Title: CELE_F54D10.5 Uncharacterized protein, Caenorhabditis elegans

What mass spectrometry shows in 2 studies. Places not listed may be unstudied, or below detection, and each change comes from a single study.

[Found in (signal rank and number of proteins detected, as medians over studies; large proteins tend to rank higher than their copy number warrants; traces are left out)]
* whole animal — no. 1900 of 6000 (1 study)

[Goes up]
* adult day 12 vs adult day 2, both control RNAi [whole adult Caenorhabditis elegans worms fed E. coli HT115]: 1.6-fold (n=5)

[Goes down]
* ufd-3 mutant vs wild type [whole Caenorhabditis elegans worms]: 1.7-fold (n=3)